Title: Cavia porcellus CALR (Uncharacterized protein) [H0UUR0]

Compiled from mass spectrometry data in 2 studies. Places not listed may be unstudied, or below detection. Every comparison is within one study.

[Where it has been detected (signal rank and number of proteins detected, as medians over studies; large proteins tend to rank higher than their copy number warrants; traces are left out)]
  sclera | rank 25 of 6100 (1 study)
  choroid | rank 29 of 6700 (1 study)
  retina | rank 46 of 6600 (1 study)
  cochlea | rank 460 of 1300 (1 study)